# NCU06868 – Sec23/Sec24 family protein in Neurospora crassa

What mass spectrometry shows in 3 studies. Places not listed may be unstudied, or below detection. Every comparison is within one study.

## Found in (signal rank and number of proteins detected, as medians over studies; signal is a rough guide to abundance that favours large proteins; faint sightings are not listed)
mycelium [#770 of 3600 (1 study)]
conidia [#940 of 3600 (1 study)]
cultured cells [#1100 of 3200 (2 studies, 880 to 1200)]